TGGT1_295360 – Inner membrane complex protein 18, Toxoplasma gondii

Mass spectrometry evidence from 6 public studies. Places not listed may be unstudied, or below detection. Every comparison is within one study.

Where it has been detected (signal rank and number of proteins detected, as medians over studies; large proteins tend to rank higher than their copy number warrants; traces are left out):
  tachyzoites [#600 of 4400 (3 studies, 590 to 730)]
  cultured cells [#550 of 2600 (1 study)]

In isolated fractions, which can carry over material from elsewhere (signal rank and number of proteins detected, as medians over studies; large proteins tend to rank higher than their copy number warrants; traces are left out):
  tachyzoites, cytoskeleton [#170 of 980 (1 study)]

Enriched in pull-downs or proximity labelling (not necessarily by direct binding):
  TgTEP-TurboID vs wild type, 30 min biotin — streptavidin pull-downs of biotinylated proteins from Toxoplasma gondii RH tachyzoites — quantified only in TgTEP-TurboID 30 min (n=3)